**Outer membrane and extracellular matrix proteins of uropathogenic Escherichia coli UTI89 colony biofilms (1 to 306 of 612)**

Uropathogenic Escherichia coli strain UTI89 and an isogenic mutant lacking cytochrome bd, a high-affinity quinol oxidase of the respiratory chain, were grown as colony biofilms for 11 days on YESCA agar with Congo Red. The biofilms were homogenized, cells were removed by low-speed centrifugation, and the extracellular matrix and outer membrane material were pelleted from the supernatant with salt and high-speed centrifugation. Material from both strains is combined here to show what this matrix fraction contains overall.

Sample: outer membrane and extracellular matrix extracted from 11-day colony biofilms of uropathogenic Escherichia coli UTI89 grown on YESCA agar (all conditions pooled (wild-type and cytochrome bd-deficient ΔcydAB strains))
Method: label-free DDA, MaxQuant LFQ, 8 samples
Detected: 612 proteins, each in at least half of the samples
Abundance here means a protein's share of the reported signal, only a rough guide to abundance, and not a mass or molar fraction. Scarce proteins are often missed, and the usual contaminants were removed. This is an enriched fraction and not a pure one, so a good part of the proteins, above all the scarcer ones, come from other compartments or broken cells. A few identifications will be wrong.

1. fliC Flagellin — 430000 ppm
2. csgA Curlin major subunit CsgA — 73000 ppm
3. ompA Outer membrane protein A — 30000 ppm
4. tuf1/tuf2 Elongation factor Tu 1 — 28000 ppm
5. adhE Aldehyde-alcohol dehydrogenase — 17000 ppm
6. ompC Outer membrane protein 1b (Ibc) — 16000 ppm
7. rplF Large ribosomal subunit protein uL6 — 12000 ppm
8. rplC Large ribosomal subunit protein uL3 — 7900 ppm
9. tig Trigger factor — 7500 ppm
10. csgB Minor curlin subunit CsgB — 7200 ppm
11. rpsE Small ribosomal subunit protein uS5 — 7100 ppm
12. rpsC Small ribosomal subunit protein uS3 — 6600 ppm
13. rplI Large ribosomal subunit protein bL9 — 6600 ppm
14. sucB Dihydrolipoyllysine-residue succinyltransferase component of 2-oxoglutarate dehydrogenase complex — 6600 ppm
15. rpsD Small ribosomal subunit protein uS4 — 6400 ppm
16. rpoC DNA-directed RNA polymerase subunit beta' — 6300 ppm
17. hns DNA-binding protein — 6200 ppm
18. pflB Formate acetyltransferase 1 — 6200 ppm
19. rplA Large ribosomal subunit protein uL1 — 5900 ppm
20. gapA Glyceraldehyde-3-phosphate dehydrogenase — 5400 ppm
21. fusA Elongation factor G — 5400 ppm
22. rpoB DNA-directed RNA polymerase subunit beta — 5100 ppm
23. modA Molybdate-binding periplasmic protein — 5100 ppm
24. atpA ATP synthase subunit alpha — 4900 ppm
25. sucA 2-oxoglutarate dehydrogenase decarboxylase component — 4900 ppm
26. atpD ATP synthase subunit beta — 4300 ppm
27. rpsI Small ribosomal subunit protein uS9 — 4200 ppm
28. infB Translation initiation factor IF-2 — 4100 ppm
29. rplO Large ribosomal subunit protein uL15 — 4000 ppm
30. rpsL Small ribosomal subunit protein uS12 — 3800 ppm
31. rplK Large ribosomal subunit protein uL11 — 3700 ppm
32. yjjK ABC transporter ATP-binding protein YjjK — 3500 ppm
33. mdh Malate dehydrogenase — 3300 ppm
34. groEL Chaperonin GroEL — 3300 ppm
35. rpsA 30S ribosomal protein S1 — 3300 ppm
36. rpsB Small ribosomal subunit protein uS2 — 3300 ppm
37. rplB Large ribosomal subunit protein uL2 — 3100 ppm
38. rbsB D-ribose-binding periplasmic protein — 2900 ppm
39. mglB Galactose-binding transport protein — 2900 ppm
40. sucC Succinate--CoA ligase — 2900 ppm
41. tsf Elongation factor Ts — 2800 ppm
42. ompF Outer membrane protein F — 2800 ppm
43. glnH Periplasmic glutamine-binding protein permease — 2800 ppm
44. putA Bifunctional protein PutA — 2700 ppm
45. rplQ Large ribosomal subunit protein bL17 — 2700 ppm
46. rpsK Small ribosomal subunit protein uS11 — 2700 ppm
47. rpoA DNA-directed RNA polymerase subunit alpha — 2600 ppm
48. hlpA Histone-like protein, located in outer membrane or nucleoid — 2400 ppm
49. sucD Succinate--CoA ligase — 2400 ppm
50. pta Phosphate acetyltransferase — 2400 ppm
51. gcvT Aminomethyltransferase — 2300 ppm
52. ptsI Phosphoenolpyruvate-protein phosphotransferase — 2300 ppm
53. fimA Type 1 fimbriae major subunit FimA — 2300 ppm
54. pnp Polyribonucleotide nucleotidyltransferase — 2100 ppm
55. rne Ribonuclease E — 2100 ppm
56. oppA Periplasmic oligopeptide-binding protein — 2100 ppm
57. acnB Aconitate hydratase 2 — 2100 ppm
58. ppsA Phosphoenolpyruvate synthase — 2000 ppm
59. ybeJ Glutamate/aspartate periplasmic binding protein — 2000 ppm
60. dnaK Chaperone protein DnaK — 2000 ppm
61. rpsF Small ribosomal subunit protein bS6 — 1900 ppm
62. fliD Flagellar hook-associated protein 2 — 1900 ppm
63. rplJ Large ribosomal subunit protein uL10 — 1900 ppm
64. eno Enolase — 1900 ppm
65. rpsG Small ribosomal subunit protein uS7 — 1800 ppm
66. ompX Outer membrane protein X — 1800 ppm
67. lon Lon protease — 1700 ppm
68. aspA Aspartate ammonia-lyase — 1700 ppm
69. rpsH Small ribosomal subunit protein uS8 — 1600 ppm
70. rplU Large ribosomal subunit protein bL21 — 1600 ppm
71. fkpA Peptidyl-prolyl cis-trans isomerase — 1600 ppm
72. lpdA Dihydrolipoyl dehydrogenase — 1600 ppm
73. osmY Osmotically inducible protein Y — 1600 ppm
74. dps DNA protection during starvation protein — 1500 ppm
75. aceF Acetyltransferase component of pyruvate dehydrogenase complex — 1500 ppm
76. guaB Inosine-5-monophosphate dehydrogenase — 1500 ppm
77. clpB Chaperone protein ClpB — 1500 ppm
78. rplE Large ribosomal subunit protein uL5 — 1500 ppm
79. aldB Aldehyde dehydrogenase B (Lactaldehyde dehydrogenase) — 1400 ppm
80. glyA Serine hydroxymethyltransferase — 1400 ppm
81. tolB Tol-Pal system protein TolB — 1400 ppm
82. rpsU Small ribosomal subunit protein bS21 — 1400 ppm
83. dppA Periplasmic dipeptide transport protein — 1400 ppm
84. acs Acetyl-coenzyme A synthetase — 1400 ppm
85. lpp Murein lipoprotein — 1400 ppm
86. rpsM Small ribosomal subunit protein uS13 — 1300 ppm
87. adhP Alcohol dehydrogenase, propanol-preferring — 1300 ppm
88. rplN Large ribosomal subunit protein uL14 — 1300 ppm
89. icdA Isocitrate dehydrogenase — 1200 ppm
90. crr PTS system, glucose-specific IIA component — 1200 ppm
91. rpsJ Small ribosomal subunit protein uS10 — 1200 ppm
92. slyB Outer membrane lipoprotein SlyB — 1200 ppm
93. aceE Pyruvate dehydrogenase E1 component — 1200 ppm
94. aspC Aminotransferase — 1200 ppm
95. sdhA Succinate dehydrogenase flavoprotein subunit — 1200 ppm
96. rho Transcription termination factor Rho — 1200 ppm
97. yjcX D-allose-binding periplasmic protein — 1200 ppm
98. proQ RNA chaperone ProQ — 1200 ppm
99. fabB Bifunctional beta-ketoacyl-ACP synthase I/malonyl-ACP decarboxylase — 1100 ppm
100. adk Adenylate kinase — 1100 ppm
101. typA Putative GTP-binding factor — 1100 ppm
102. rplS Large ribosomal subunit protein bL19 — 1000 ppm
103. rpmB Large ribosomal subunit protein bL28 — 1000 ppm
104. gyrA DNA gyrase subunit A — 1000 ppm
105. fabI Enoyl-[acyl-carrier-protein] reductase — 1000 ppm
106. rpsO Small ribosomal subunit protein uS15 — 990 ppm
107. purA Adenylosuccinate synthetase — 990 ppm
108. yqjD Uncharacterized protein — 980 ppm
109. alaS Alanine--tRNA ligase — 970 ppm
110. rplP Large ribosomal subunit protein uL16 — 960 ppm
111. rlpA Endolytic peptidoglycan transglycosylase RlpA — 950 ppm
112. bamA Outer membrane protein assembly factor BamA — 940 ppm
113. degP Periplasmic serine endoprotease DegP-like — 920 ppm
114. minD Site-determining protein — 910 ppm
115. ftsZ Cell division protein FtsZ — 880 ppm
116. surA Chaperone SurA — 870 ppm
117. frdA Fumarate reductase flavoprotein subunit — 850 ppm
118. flgE Flagellar hook protein FlgE — 830 ppm
119. rplV Large ribosomal subunit protein uL22 — 830 ppm
120. accA Acetyl-coenzyme A carboxylase carboxyl transferase subunit alpha — 830 ppm
121. carB Carbamoyl-phosphate synthase large chain — 830 ppm
122. fabG 3-oxoacyl-[acyl-carrier-protein] reductase — 820 ppm
123. hslU ATP-dependent protease ATPase subunit HslU — 810 ppm
124. infC Translation initiation factor IF-3 — 790 ppm
125. hupA DNA-binding protein HU-alpha (HU-2) — 790 ppm
126. gadB Glutamate decarboxylase — 780 ppm
127. nuoG NADH-quinone oxidoreductase — 780 ppm
128. recA Protein RecA — 780 ppm
129. rplD Large ribosomal subunit protein uL4 — 770 ppm
130. htpG Chaperone protein HtpG — 760 ppm
131. rpsR Small ribosomal subunit protein bS18 — 750 ppm
132. rplX Large ribosomal subunit protein uL24 — 750 ppm
133. livJ Leu/Ile/Val-binding protein — 740 ppm
134. thrS Threonine--tRNA ligase — 730 ppm
135. serS Serine--tRNA ligase — 730 ppm
136. gabD [NADP+] succinate-semialdehyde dehydrogenase — 720 ppm
137. ydgA Uncharacterized protein — 720 ppm
138. pykA Pyruvate kinase — 720 ppm
139. pgk Phosphoglycerate kinase — 710 ppm
140. manX PTS system, mannose-specific IIAB component — 710 ppm
141. pykF Pyruvate kinase — 700 ppm
142. ytfQ Putative LACI-type transcriptional regulator — 700 ppm
143. rpsS Small ribosomal subunit protein uS19 — 690 ppm
144. rplR Large ribosomal subunit protein uL18 — 690 ppm
145. ugpB sn-glycerol-3-phosphate-binding periplasmic protein UgpB — 670 ppm
146. atpG ATP synthase gamma chain — 670 ppm
147. ihfA Integration host factor subunit alpha — 670 ppm
148. gyrB DNA gyrase subunit B — 670 ppm
149. cspC Cold shock protein CspC — 660 ppm
150. rplM Large ribosomal subunit protein uL13 — 650 ppm
151. frr Ribosome-recycling factor — 650 ppm
152. yfgL Outer membrane protein assembly factor BamB — 640 ppm
153. tolC Outer membrane protein TolC — 640 ppm
154. UTI89_C1792 YdgH/BhsA/McbA-like domain-containing protein — 640 ppm
155. arcA ArcA transcriptional dual regulator — 630 ppm
156. dadA D-amino acid dehydrogenase — 630 ppm
157. gpmA 2,3-bisphosphoglycerate-dependent phosphoglycerate mutase — 620 ppm
158. gcvP Glycine dehydrogenase (decarboxylating) — 620 ppm
159. accC Biotin carboxylase — 610 ppm
160. yggN Uncharacterized protein — 600 ppm
161. asnS Asparagine--tRNA ligase — 590 ppm
162. glyS Glycine--tRNA ligase beta subunit — 590 ppm
163. nusA Transcription termination/antitermination protein NusA — 590 ppm
164. fadL Bifunctional long-chain fatty acids transporter — 570 ppm
165. spy Spheroplast protein Y — 550 ppm
166. argT Lysine-arginine-ornithine-binding periplasmic protein — 550 ppm
167. mrsC ATP-dependent zinc metalloprotease FtsH — 550 ppm
168. topA DNA topoisomerase 1 — 530 ppm
169. secA Protein translocase subunit SecA — 530 ppm
170. osmE Osmotically inducible lipoprotein E — 530 ppm
171. yeaG AAA_PrkA domain-containing protein — 530 ppm
172. efeO Iron uptake system component EfeO — 520 ppm
173. proS Proline--tRNA ligase — 520 ppm
174. narZ Respiratory nitrate reductase 2 alpha chain — 510 ppm
175. ahpC Alkyl hydroperoxide reductase C — 510 ppm
176. crp CRP-cAMP transcriptional dual regulator — 510 ppm
177. prsA Ribose-phosphate pyrophosphokinase — 500 ppm
178. malP Alpha-1,4 glucan phosphorylase — 500 ppm
179. agp Periplasmic glucose-1-phosphatase — 500 ppm
180. yaeH UPF0325 protein YaeH — 500 ppm
181. potF Putrescine-binding periplasmic protein — 500 ppm
182. acnA Aconitate hydratase — 490 ppm
183. vacB Ribonuclease R — 490 ppm
184. pyrG CTP synthase — 490 ppm
185. ynaF Usp domain-containing protein — 490 ppm
186. psiF Phosphate starvation-induced protein — 480 ppm
187. artI Arginine-binding periplasmic protein 1 — 480 ppm
188. flgK Flagellar hook-associated protein 1 — 480 ppm
189. yfiD Autonomous glycyl radical cofactor — 470 ppm
190. mreB Regulator of FtsI — 470 ppm
191. degQ Periplasmic serine endoprotease DegP-like — 470 ppm
192. mukB Chromosome partition protein MukB — 460 ppm
193. purH Bifunctional purine biosynthesis protein PurH — 450 ppm
194. slp Starvation induced outer membrane protein — 450 ppm
195. accD Acetyl-coenzyme A carboxylase carboxyl transferase subunit beta — 440 ppm
196. ydfG Probable oxidoreductase YdfG — 440 ppm
197. rpsT Small ribosomal subunit protein bS20 — 440 ppm
198. rpmA Large ribosomal subunit protein bL27 — 430 ppm
199. hflK Protein HflK — 420 ppm
200. groES Co-chaperonin GroES — 420 ppm
201. rpoD RNA polymerase sigma factor RpoD — 420 ppm
202. purC Phosphoribosylaminoimidazole-succinocarboxamide synthase — 420 ppm
203. yncE Uncharacterized protein — 410 ppm
204. UTI89_C1067 NAD(P)H dehydrogenase (quinone) — 410 ppm
205. valS Valine--tRNA ligase — 410 ppm
206. lpxA Acyl-[acyl-carrier-protein]--UDP-N-acetylglucosamine O-acyltransferase — 410 ppm
207. rpmE Large ribosomal subunit protein bL31 — 410 ppm
208. prc Carboxy-terminal protease for penicillin-binding protein 3 — 410 ppm
209. xasA Amino acid antiporter — 400 ppm
210. rplW Large ribosomal subunit protein uL23 — 400 ppm
211. sthA Soluble pyridine nucleotide transhydrogenase — 380 ppm
212. rplT Large ribosomal subunit protein bL20 — 380 ppm
213. fbp Fructose-1,6-bisphosphatase class 1 — 380 ppm
214. fumA Fumarate hydratase class I — 380 ppm
215. UTI89_P011 Putative exported protein — 370 ppm
216. csgC Curli assembly protein — 370 ppm
217. ygaM Uncharacterized protein — 360 ppm
218. pal Peptidoglycan-associated protein — 360 ppm
219. pstS Phosphate-binding protein PstS — 360 ppm
220. nuoC NADH-quinone oxidoreductase subunit C/D — 350 ppm
221. pfkB Phosphofructokinase — 350 ppm
222. purM Phosphoribosylformylglycinamidine cyclo-ligase — 350 ppm
223. aceA Isocitrate lyase — 340 ppm
224. acrA Acriflavine resistance protein A — 330 ppm
225. tbpA Thiamine-binding periplasmic protein — 330 ppm
226. pgm Phosphoglucomutase — 330 ppm
227. thiC Phosphomethylpyrimidine synthase — 330 ppm
228. yfiF Hypothetical tRNA/rRNA methyltransferase YfiF — 330 ppm
229. ygaU Potassium binding protein Kbp — 330 ppm
230. yraP Putative periplasmic protein — 320 ppm
231. cyoA Ubiquinol oxidase subunit 2 — 320 ppm
232. fba Fructose-bisphosphate aldolase — 320 ppm
233. UTI89_C4907 Putative F17-like fimbrial subunit — 310 ppm
234. rpsP 30S ribosomal protein S16 — 310 ppm
235. ybhC Pectinesterase — 310 ppm
236. nmpC Outer membrane porin protein NmpC — 310 ppm
237. mppA Periplasmic murein peptide-binding protein — 300 ppm
238. yqjC Protein YqjC — 300 ppm
239. fadB Fatty acid oxidation complex subunit alpha — 300 ppm
240. ybaY Uncharacterized protein — 300 ppm
241. ychF Ribosome-binding ATPase YchF — 290 ppm
242. nuoF NADH-quinone oxidoreductase subunit F — 290 ppm
243. trpA Tryptophan synthase alpha chain — 290 ppm
244. yifE Macrodomain Ori protein — 290 ppm
245. glgA Glycogen synthase — 290 ppm
246. arnA Bifunctional polymyxin resistance protein ArnA — 290 ppm
247. UTI89_C0355 Putative periplasmic binding protein, probable substrate ribose — 290 ppm
248. tpx Thiol peroxidase — 290 ppm
249. ansB L-asparaginase II — 280 ppm
250. nlpB Outer membrane protein assembly factor BamC — 280 ppm
251. cpdB 2,3-cyclic-nucleotide 2-phosphodiesterase — 280 ppm
252. ybaU Peptidylprolyl isomerase — 270 ppm
253. parC DNA topoisomerase 4 subunit A — 270 ppm
254. murA UDP-N-acetylglucosamine 1-carboxyvinyltransferase — 270 ppm
255. sdaA L-serine dehydratase — 270 ppm
256. nusG Transcription termination/antitermination protein NusG — 270 ppm
257. ygiW BOF domain-containing protein — 270 ppm
258. clpA ATP-dependent clp protease ATP-binding subunit clpA — 260 ppm
259. upp Uracil phosphoribosyltransferase — 260 ppm
260. rplL Large ribosomal subunit protein bL12 — 260 ppm
261. fklB Peptidyl-prolyl cis-trans isomerase — 260 ppm
262. hupB DNA-binding protein HU-beta, NS1 (HU-1) — 250 ppm
263. ybiS Protein YbiS — 250 ppm
264. ompW Outer membrane protein W — 250 ppm
265. glmS Glutamine--fructose-6-phosphate aminotransferase [isomerizing] — 250 ppm
266. purB Adenylosuccinate lyase — 250 ppm
267. dsbA Thiol:disulfide interchange protein — 250 ppm
268. rph Ribonuclease PH — 250 ppm
269. ggt Gamma-glutamyltranspeptidase — 250 ppm
270. ushA UDP-sugar hydrolase (5-nucleotidase) — 250 ppm
271. yrbC Uncharacterized protein — 240 ppm
272. deoB Phosphopentomutase — 240 ppm
273. araF L-arabinose-binding periplasmic protein — 240 ppm
274. lrp Leucine-responsive regulatory protein — 230 ppm
275. narY Cryptic nitrate reductase 2, beta subunit — 230 ppm
276. asnA Aspartate--ammonia ligase — 230 ppm
277. yhdH Protein YhdH — 230 ppm
278. rpsN Small ribosomal subunit protein uS14 — 230 ppm
279. ompR Transcriptional regulatory protein OmpR — 220 ppm
280. ybgF Cell division coordinator CpoB — 220 ppm
281. hldE Bifunctional protein HldE — 220 ppm
282. gabT 4-aminobutyrate aminotransferase — 220 ppm
283. yciL Pseudouridine synthase — 210 ppm
284. selD Selenide, water dikinase — 210 ppm
285. pspA Phage shock protein A — 210 ppm
286. maeB NADP-dependent malate dehydrogenase — 210 ppm
287. yjgF Uncharacterized protein — 210 ppm
288. fumC Fumarate hydratase class II — 210 ppm
289. galU UTP--glucose-1-phosphate uridylyltransferase — 210 ppm
290. yfeY Uncharacterized protein — 200 ppm
291. yhgF S1 motif domain-containing protein — 200 ppm
292. yebC Probable transcriptional regulatory protein YebC — 200 ppm
293. eco Ecotin — 200 ppm
294. malE Maltodextrin-binding protein — 200 ppm
295. purL Phosphoribosylformylglycinamidine synthase — 200 ppm
296. maeA NAD-dependent malic enzyme — 200 ppm
297. hemL Glutamate-1-semialdehyde 2,1-aminomutase — 190 ppm
298. dnaJ Chaperone protein DnaJ — 190 ppm
299. rhlE ATP-dependent RNA helicase RhlE — 190 ppm
300. glpK Glycerol kinase — 190 ppm
301. secD Protein translocase subunit SecD — 190 ppm
302. galF Putative UTP--glucose-1-phosphate uridylyltransferase — 190 ppm
303. yceI Protein YceI — 190 ppm
304. hyaB Hydrogenase-1 large subunit — 190 ppm
305. hemX Putative uroporphyrin-III C-methyltransferase — 180 ppm
306. UTI89_C0750 Putative homeobox protein — 180 ppm

Flagellin (FliC) and the curli subunits CsgA and CsgB, the main protein components of the E. coli biofilm matrix, rank near the top alongside the outer membrane proteins OmpA and OmpC; the porin OmpF is present at lower levels. Ribosomal proteins, RNA polymerase, elongation factors and central metabolic enzymes are also prominent, so the fraction is not pure and carries cytoplasmic material, likely from lysed cells in the 11-day biofilm.